Title: Drosophila melanogaster Dmel\CG1648, Uncharacterized protein, isoform B [A1Z7Z4]

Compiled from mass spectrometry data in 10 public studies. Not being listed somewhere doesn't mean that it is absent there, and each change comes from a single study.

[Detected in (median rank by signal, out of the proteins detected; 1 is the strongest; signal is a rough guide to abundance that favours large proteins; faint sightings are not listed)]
  testis — #350 of 5700 (1 study)
  whole body — #320 of 4300 (2 studies, 290 to 340)
  head — #430 of 5100 (2 studies, 370 to 480)
  prepupa — #520 of 6900 (1 study)
  flight muscle — #380 of 2200 (1 study)
  larva — #1000 of 5100 (2 studies, 700 to 1300)

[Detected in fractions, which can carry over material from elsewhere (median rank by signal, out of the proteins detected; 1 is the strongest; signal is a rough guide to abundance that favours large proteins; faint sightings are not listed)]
  brain, mitochondria — #200 of 2000 (1 study)

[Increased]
  dissected guts of adult male Drosophila melanogaster; P. entomophila infection (16 h) vs uninfected: 1.9x (n=5)
  whole third instar Drosophila melanogaster larvae; POLγ exonuclease-deficient mtDNA mutator vs tamas wild-type control: 1.7x (n=4)

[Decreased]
  fat body of third instar Drosophila melanogaster larvae; POLγ exonuclease-deficient mtDNA mutator vs tamas wild-type control: 2.1x (n=4)

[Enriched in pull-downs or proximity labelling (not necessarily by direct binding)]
  streptavidin pull-downs from testes lysates of Drosophila expressing GFP nanobody-TurboID; Cmb:GFP with GFP nanobody-TurboID vs flies without Cmb:GFP: 3.6x (n=3)